Chondroadherin (Chad) in Rattus norvegicus

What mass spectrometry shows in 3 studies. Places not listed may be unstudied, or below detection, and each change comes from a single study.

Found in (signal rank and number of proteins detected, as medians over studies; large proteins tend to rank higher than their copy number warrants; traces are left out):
tendon	no. 86 of 220 (1 study)
spinal cord	no. 4800 of 7100 (1 study)

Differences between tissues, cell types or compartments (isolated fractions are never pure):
femoral bone tissue of rats | defect callus with scaffold vs contralateral bone, non-diabetic rats, 21 days | 2.4× lower (n=4)
femoral bone tissue of rats | defect callus with scaffold vs contralateral bone, diabetic rats, 21 days | 1.7× lower (n=4)